Mus musculus Rerg (Ras-related and estrogen-regulated growth inhibitor)

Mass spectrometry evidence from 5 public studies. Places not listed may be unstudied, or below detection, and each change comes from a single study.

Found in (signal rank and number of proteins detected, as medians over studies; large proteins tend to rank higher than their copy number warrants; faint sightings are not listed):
  mammary xenograft tumor (Homo sapiens with Mus musculus) — rank 3400 of 8100 (1 study)
  lung — rank 3900 of 8800 (2 studies, 2000 to 5800)
  striatum — rank 6100 of 8800 (1 study)

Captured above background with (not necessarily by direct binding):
  Homer1 intrabody-TurboID vs control TurboID — biotinylated proteins captured from hippocampal CA1 pyramidal neurons of mice — quantified only in Homer1-TurboID (n=4)